## Rattus norvegicus Tumor necrosis factor alpha-induced protein 8-like protein 2 (Tnfaip8l2) [Q6AYJ8]

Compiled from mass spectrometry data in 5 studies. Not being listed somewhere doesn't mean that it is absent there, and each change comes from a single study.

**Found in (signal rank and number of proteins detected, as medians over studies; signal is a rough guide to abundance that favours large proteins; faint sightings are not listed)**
NR8383 cells	rank 1200 of 6000 (1 study)
lung	rank 2900 of 7600 (2 studies, 2500 to 3300)
spinal cord	rank 4800 of 7100 (1 study)

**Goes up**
hippocampus of 8.5-month-old male rats; NHE6 knockout vs wild type: 2.1x (n=7)

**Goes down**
rat alveolar macrophage NR8383 cells; iE-DAP (24 h) vs untreated: 1.5x (n=4)